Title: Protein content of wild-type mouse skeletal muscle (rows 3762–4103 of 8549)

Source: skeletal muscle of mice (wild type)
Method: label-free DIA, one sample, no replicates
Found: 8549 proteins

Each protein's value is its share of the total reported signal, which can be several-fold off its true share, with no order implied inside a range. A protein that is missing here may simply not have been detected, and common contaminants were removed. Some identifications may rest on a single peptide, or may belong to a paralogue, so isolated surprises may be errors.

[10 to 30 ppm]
Abcc3, ATP-binding cassette sub-family C member 3
Abi1, Abl interactor 1
Abraxas1, BRCA1-A complex subunit Abraxas 1
Acad11, Acyl-CoA dehydrogenase family member 11
Adam10, Disintegrin and metalloproteinase domain-containing protein 10
Adprm, Manganese-dependent ADP-ribose/CDP-alcohol diphosphatase
Afg3l1, Mitochondrial inner membrane m-AAA protease component AFG3L1
Ahsp, Alpha-hemoglobin-stabilizing protein
Ak6, Adenylate kinase isoenzyme 6
Akr1b8, Aldose reductase-related protein 2
Aldoc, Fructose-bisphosphate aldolase C
Alox15, Polyunsaturated fatty acid lipoxygenase ALOX15
Ampd2, AMP deaminase 2
Ankrd28, Serine/threonine-protein phosphatase 6 regulatory ankyrin repeat subunit A
Antkmt, Adenine nucleotide translocase lysine N-methyltransferase
Aqr, RNA helicase aquarius
Araf, Serine/threonine-protein kinase A-Raf
Arfip1, Arfaptin-1
Arfrp1, ADP-ribosylation factor-related protein 1
Armt1, Damage-control phosphatase ARMT1
Atf7, Cyclic AMP-dependent transcription factor ATF-7
Atp6v0a1, V-type proton ATPase 116 kDa subunit a 1
Atpaf1, ATP synthase mitochondrial F1 complex assembly factor 1
Atr, Serine/threonine-protein kinase ATR
Atxn2l, Ataxin-2-like protein
Bcl7c, B-cell CLL/lymphoma 7 protein family member C
Bloc1s1, Biogenesis of lysosome-related organelles complex 1 subunit 1
Bpnt2, Golgi-resident adenosine 3',5'-bisphosphate 3'-phosphatase
Brox, BRO1 domain-containing protein BROX
Bysl, Bystin
C11orf98, Uncharacterized protein C11orf98 homolog
C2cd2, C2 domain-containing protein 2
Carns1, Carnosine synthase 1
Caskin2, Caskin-2
Cc2d1b, Coiled-coil and C2 domain-containing protein 1B
Ccdc88c, Protein Daple
Ccnk, Cyclin-K
Ccny, Cyclin-Y
Cd163, Scavenger receptor cysteine-rich type 1 protein M130
Cd2ap, CD2-associated protein
Cd55, Complement decay-accelerating factor, GPI-anchored
Cd59a, CD59A glycoprotein
Celsr3, Cadherin EGF LAG seven-pass G-type receptor 3
Cenpv, Centromere protein V
Ces1, Liver carboxylesterase 1
Cherp, Calcium homeostasis endoplasmic reticulum protein
Chi3l1, Chitinase-3-like protein 1
Chmp2b, Charged multivesicular body protein 2b
Clcn2, Chloride channel protein 2
Clcn6, H(+)/Cl(-) exchange transporter 6
Cldn5, Claudin-5
Cnot2, CCR4-NOT transcription complex subunit 2
Cnot9, CCR4-NOT transcription complex subunit 9
Cog7, Conserved oligomeric Golgi complex subunit 7
Commd10, COMM domain-containing protein 10
Commd7, COMM domain-containing protein 7
Cpeb3, Cytoplasmic polyadenylation element-binding protein 3
Cpsf1, Cleavage and polyadenylation specificity factor subunit 1
Cpsf7, Cleavage and polyadenylation specificity factor subunit 7
Cpt1a, Carnitine O-palmitoyltransferase 1, liver isoform
Creld1, Protein disulfide isomerase Creld1
Crlf3, Cytokine receptor-like factor 3
Cstf1, Cleavage stimulation factor subunit 1
Cstf2, Cleavage stimulation factor subunit 2
Cth, Cystathionine gamma-lyase
Ctsc, Dipeptidyl peptidase 1
Cyb5d2, Neuferricin
Dapk2, Death-associated protein kinase 2
Dchs1, Protocadherin-16
Dctpp1, dCTP pyrophosphatase 1
Ddrgk1, DDRGK domain-containing protein 1
Dennd2b, DENN domain-containing protein 2B
Dguok, Deoxyguanosine kinase, mitochondrial
Dhcr24, Delta(24)-sterol reductase
Dhx32, Putative pre-mRNA-splicing factor ATP-dependent RNA helicase DHX32
Dis3, Exosome complex exonuclease RRP44
Dnajc5, DnaJ homolog subfamily C member 5
Dpp7, Dipeptidyl peptidase 2
Dtd2, D-aminoacyl-tRNA deacylase 2
Ears2, Nondiscriminating glutamyl-tRNA synthetase EARS2, mitochondrial
Edc3, Enhancer of mRNA-decapping protein 3
Eed, Polycomb protein EED
Eefsec, Selenocysteine-specific elongation factor
Ehhadh, Peroxisomal bifunctional enzyme
Eif2ak3, Eukaryotic translation initiation factor 2-alpha kinase 3
Elac2, Zinc phosphodiesterase ELAC protein 2
Elp3, Elongator complex protein 3
Enpep, Glutamyl aminopeptidase
Epha7, Ephrin type-A receptor 7
Epn2, Epsin-2
Epn3, Epsin-3
Erbin, Erbin
Etfbkmt, Electron transfer flavoprotein beta subunit lysine methyltransferase
Fam234a, Protein FAM234A
Far1, Fatty acyl-CoA reductase 1
Fcho2, F-BAR domain only protein 2
Fermt1, Fermitin family homolog 1
Fkbp2, Peptidyl-prolyl cis-trans isomerase FKBP2
Fry, Protein furry homolog
Fto, Alpha-ketoglutarate-dependent dioxygenase FTO
Fuom, Fucose mutarotase
G6pdx, Glucose-6-phosphate 1-dehydrogenase X
Gatb, Glutamyl-tRNA(Gln) amidotransferase subunit B, mitochondrial
Gcat, 2-amino-3-ketobutyrate coenzyme A ligase, mitochondrial
Get4, Golgi to ER traffic protein 4 homolog
Gga3, ADP-ribosylation factor-binding protein GGA3
Glmp, Glycosylated lysosomal membrane protein
Golph3, Golgi phosphoprotein 3
Grk6, G protein-coupled receptor kinase 6
Gtpbp4, GTP-binding protein 4
Guf1, Translation factor Guf1, mitochondrial
H2-Q10, H-2 class I histocompatibility antigen, Q10 alpha chain
Hbb-y, Hemoglobin subunit epsilon-Y2
Hexim1, Protein HEXIM1
Hmgn5, High mobility group nucleosome-binding domain-containing protein 5
Hps3, BLOC-2 complex member HPS3
Hs3st1, Heparan sulfate glucosamine 3-O-sulfotransferase 1
Hsf1, Heat shock factor protein 1
Icoslg, ICOS ligand
Ifitm3, Interferon-induced transmembrane protein 3
Ikbip, Inhibitor of nuclear factor kappa-B kinase-interacting protein
Ina, Alpha-internexin
Ints3, Integrator complex subunit 3
Itgam, Integrin alpha-M
Jmjd6, Bifunctional arginine demethylase and lysyl-hydroxylase JMJD6
Kcnb1, Potassium voltage-gated channel subfamily B member 1
Kcnj2, Inward rectifier potassium channel 2
Kdm8, Bifunctional peptidase and arginyl-hydroxylase JMJD5
Kif21a, Kinesin-like protein KIF21A
Klc4, Kinesin light chain 4
Klhl25, Kelch-like protein 25
Kpna1, Importin subunit alpha-5
Laptm4a, Lysosomal-associated transmembrane protein 4A
Lclat1, Lysocardiolipin acyltransferase 1
Ldah, Lipid droplet-associated hydrolase
Lig3, DNA ligase 3
Lpgat1, Acyl-CoA:lysophosphatidylglycerol acyltransferase 1
Lsp1, Lymphocyte-specific protein 1
Ltn1, E3 ubiquitin-protein ligase listerin
Luc7l2, Putative RNA-binding protein Luc7-like 2
Lyn, Tyrosine-protein kinase Lyn
M6pr, Cation-dependent mannose-6-phosphate receptor
Mad1l1, Mitotic spindle assembly checkpoint protein MAD1
Maged1, Melanoma-associated antigen D1
Man1a1, Mannosyl-oligosaccharide 1,2-alpha-mannosidase IA
Mapk1ip1l, MAPK-interacting and spindle-stabilizing protein-like
Mark2, Serine/threonine-protein kinase MARK2
Mbl2, Mannose-binding protein C
Mboat7, Membrane-bound acylglycerophosphatidylinositol O-acyltransferase MBOAT7
Mcm10, Protein MCM10 homolog
Mcm6, DNA replication licensing factor MCM6
Mcur1, Mitochondrial calcium uniporter regulator 1
Mesd, LRP chaperone MESD
Mfap2, Microfibrillar-associated protein 2
Mical1, [F-actin]-monooxygenase MICAL1
Mief2, Mitochondrial dynamics protein MID49
Mien1, Migration and invasion enhancer 1
Mmab, Corrinoid adenosyltransferase MMAB
Mnat1, CDK-activating kinase assembly factor MAT1
Mpo, Myeloperoxidase
Mrpl55, Large ribosomal subunit protein mL55
Mrps18a, Large ribosomal subunit protein mL66
Mrps18b, Small ribosomal subunit protein mS40
Mrps25, Small ribosomal subunit protein mS25
Mrto4, mRNA turnover protein 4 homolog
Ms4a1, B-lymphocyte antigen CD20
Msh6, DNA mismatch repair protein Msh6
Msrb2, Methionine-R-sulfoxide reductase B2, mitochondrial
Msto1, Protein misato homolog 1
Mtmr1, Phosphatidylinositol-3-phosphate phosphatase MTMR1
Mtnd4l, NADH-ubiquinone oxidoreductase chain 4L
Mtor, Serine/threonine-protein kinase mTOR
Mtr, Methionine synthase
Mvk, Mevalonate kinase
Myh10, Myosin-10
Naa11, N-alpha-acetyltransferase 11
Naa20, N-alpha-acetyltransferase 20
Ncaph2, Condensin-2 complex subunit H2
Ndufaf7, Protein arginine methyltransferase NDUFAF7, mitochondrial
Neurl2, Neuralized-like protein 2
Nfyb, Nuclear transcription factor Y subunit beta
Ngdn, Neuroguidin
Nherf1, Na(+)/H(+) exchange regulatory cofactor NHE-RF1
Nolc1, Nucleolar and coiled-body phosphoprotein 1
Npc2, NPC intracellular cholesterol transporter 2
Nudt6, Nucleoside diphosphate-linked moiety X motif 6
Nup62, Nuclear pore glycoprotein p62
Nup88, Nuclear pore complex protein Nup88
Obp1b, Odorant-binding protein 1b
Parp9, Protein mono-ADP-ribosyltransferase PARP9
Pbk, Lymphokine-activated killer T-cell-originated protein kinase
Pcid2, PCI domain-containing protein 2
Pcnt, Pericentrin
Pdcd2, Programmed cell death protein 2
Pdlim7, PDZ and LIM domain protein 7
Pex7, Peroxisomal targeting signal 2 receptor
Pgm2l1, Glucose 1,6-bisphosphate synthase
Phf20l1, PHD finger protein 20-like protein 1
Phf23, PHD finger protein 23
Phf5a, PHD finger-like domain-containing protein 5A
Phyhip, Phytanoyl-CoA hydroxylase-interacting protein
Pigk, GPI-anchor transamidase
Pik3r4, Phosphoinositide 3-kinase regulatory subunit 4
Plbd1, Phospholipase B-like 1
Plcd3, 1-phosphatidylinositol 4,5-bisphosphate phosphodiesterase delta-3
Pld4, 5'-3' exonuclease PLD4
Plekhf1, Pleckstrin homology domain-containing family F member 1
Plin5, Perilipin-5
Pmp2, Myelin P2 protein
Pnn, Pinin
Pnpla2, Patatin-like phospholipase domain-containing protein 2
Pofut1, GDP-fucose protein O-fucosyltransferase 1
Polr2a, DNA-directed RNA polymerase II subunit RPB1
Polr2e, DNA-directed RNA polymerases I, II, and III subunit RPABC1
Polr3k, DNA-directed RNA polymerase III subunit RPC10
Ppox, Protoporphyrinogen oxidase
Ppp1r18, Phostensin
Ppp2r2d, Serine/threonine-protein phosphatase 2A 55 kDa regulatory subunit B delta isoform
Ppwd1, Peptidylprolyl isomerase domain and WD repeat-containing protein 1
Prkab1, 5'-AMP-activated protein kinase subunit beta-1
Prpf38a, Pre-mRNA-splicing factor 38A
Prpf39, Pre-mRNA-processing factor 39
Prpf4, U4/U6 small nuclear ribonucleoprotein Prp4
Psmg3, Proteasome assembly chaperone 3
Ptcd2, Pentatricopeptide repeat-containing protein 2, mitochondrial
Ptdss2, Phosphatidylserine synthase 2
Pten, Phosphatidylinositol 3,4,5-trisphosphate 3-phosphatase and dual-specificity protein phosphatase PTEN
Ptk2b, Protein-tyrosine kinase 2-beta
Ptpn23, Tyrosine-protein phosphatase non-receptor type 23
Rab11fip5, Rab11 family-interacting protein 5
Rab28, Ras-related protein Rab-28
Rab35, Ras-related protein Rab-35
Rab4b, Ras-related protein Rab-4B
Ralgapa2, Ral GTPase-activating protein subunit alpha-2
Rangrf, Ran guanine nucleotide release factor
Rap2b, Ras-related protein Rap-2b
Rbbp6, E3 ubiquitin-protein ligase RBBP6
Rbp4, Retinol-binding protein 4
Rcc2, Protein RCC2
Retnlg, Resistin-like gamma
Ric8b, Chaperone Ric-8B
Riok3, Serine/threonine-protein kinase RIO3
Rmnd1, Required for meiotic nuclear division protein 1 homolog
Rmnd5a, E3 ubiquitin-protein ligase RMND5A
Rnf126, E3 ubiquitin-protein ligase RNF126
Rogdi, Protein rogdi homolog
Rpap3, RNA polymerase II-associated protein 3
Rpl39, Large ribosomal subunit protein eL39
Rragc, Ras-related GTP-binding protein C
Rsc1a1, Regulatory solute carrier protein family 1 member 1
Scarb1, Scavenger receptor class B member 1
Scyl1, N-terminal kinase-like protein
Scyl2, SCY1-like protein 2
Sdf2, Stromal cell-derived factor 2
Selenbp1, Methanethiol oxidase
Septin10, Septin-10
Serinc3, Serine incorporator 3
Sidt2, SID1 transmembrane family member 2
Sik2, Serine/threonine-protein kinase SIK2
Slc25a46, Mitochondrial outer membrane protein SLC25A46
Slc25a51, Mitochondrial nicotinamide adenine dinucleotide transporter SLC25A51
Slc35b1, Solute carrier family 35 member B1
Slc44a1, Choline transporter-like protein 1
Slc7a6os, Probable RNA polymerase II nuclear localization protein SLC7A6OS
Slc9a7, Sodium/hydrogen exchanger 7
Smad2, Mothers against decapentaplegic homolog 2
Smarcc2, SWI/SNF complex subunit SMARCC2
Smarce1, SWI/SNF-related matrix-associated actin-dependent regulator of chromatin subfamily E member 1
Smco1, Single-pass membrane and coiled-coil domain-containing protein 1
Smg8, Nonsense-mediated mRNA decay factor SMG8
Smim8, Small integral membrane protein 8
Smpdl3a, Cyclic GMP-AMP phosphodiesterase SMPDL3A
Snapin, SNARE-associated protein Snapin
Snx17, Sorting nexin-17
Spart, Spartin
Spats2, Spermatogenesis-associated serine-rich protein 2
Spg7, Mitochondrial inner membrane m-AAA protease component paraplegin
Ssbp1, Single-stranded DNA-binding protein, mitochondrial
Ssbp3, Single-stranded DNA-binding protein 3
Stim2, Stromal interaction molecule 2
Stk10, Serine/threonine-protein kinase 10
Strn4, Striatin-4
Stx5, Syntaxin-5
Stxbp1, Syntaxin-binding protein 1
Stxbp6, Syntaxin-binding protein 6
Susd2, Sushi domain-containing protein 2
Sv2a, Synaptic vesicle glycoprotein 2A
Syf2, Pre-mRNA-splicing factor SYF2
Syne1, Nesprin-1
Tarbp2, RISC-loading complex subunit TARBP2
Tbc1d4, TBC1 domain family member 4
Tcn2, Transcobalamin-2
Tdg, G/T mismatch-specific thymine DNA glycosylase
Tfip11, Tuftelin-interacting protein 11
Tgfb1i1, Transforming growth factor beta-1-induced transcript 1 protein
Thoc1, THO complex subunit 1
Thumpd3, tRNA (guanine(6)-N(2))-methyltransferase THUMP3
Tmbim1, Protein lifeguard 3
Tmem160, Transmembrane protein 160
Tmem230, Transmembrane protein 230
Tmem238, Transmembrane protein 238
Tmem254, Transmembrane protein 254
Tmem259, Membralin
Tmem9b, Transmembrane protein 9B
Tnfaip8, Tumor necrosis factor alpha-induced protein 8
Tnmd, Tenomodulin
Tppp, Tubulin polymerization-promoting protein
Tpst2, Protein-tyrosine sulfotransferase 2
Trappc10, Trafficking protein particle complex subunit 10
Trappc2, Trafficking protein particle complex subunit 2
Trappc9, Trafficking protein particle complex subunit 9
Trim16, Tripartite motif-containing protein 16
Trim3, Tripartite motif-containing protein 3
Trmt1, tRNA (guanine(26)-N(2))-dimethyltransferase
Tsc22d3, TSC22 domain family protein 3
Tsen15, tRNA-splicing endonuclease subunit Sen15
Tspan7, Tetraspanin-7
Tulp3, Tubby-related protein 3
Uap1, UDP-N-acetylhexosamine pyrophosphorylase
Ubap1, Ubiquitin-associated protein 1
Ube2j1, Ubiquitin-conjugating enzyme E2 J1
Ube2z, Ubiquitin-conjugating enzyme E2 Z
Ube4a, Ubiquitin conjugation factor E4 A
Ubtf, Nucleolar transcription factor 1
Uckl1, Uridine-cytidine kinase-like 1
Usf1, Upstream stimulatory factor 1
Usp2, Ubiquitin carboxyl-terminal hydrolase 2
Vcam1, Vascular cell adhesion protein 1
Vps13a, Intermembrane lipid transfer protein VPS13A
Vps4a, Vacuolar protein sorting-associated protein 4A
Wasl, Actin nucleation-promoting factor WASL
Wdr18, WD repeat-containing protein 18
Wdr44, WD repeat-containing protein 44
Wdr53, WD repeat-containing protein 53
Wdr77, Methylosome protein WDR77
Wipi2, WD repeat domain phosphoinositide-interacting protein 2
Xrcc6, X-ray repair cross-complementing protein 6
Zer1, Protein zer-1 homolog
Zfyve27, Protrudin
Znf207, BUB3-interacting and GLEBS motif-containing protein ZNF207
Znf706, Zinc finger protein 706
Zw10, Centromere/kinetochore protein zw10 homolog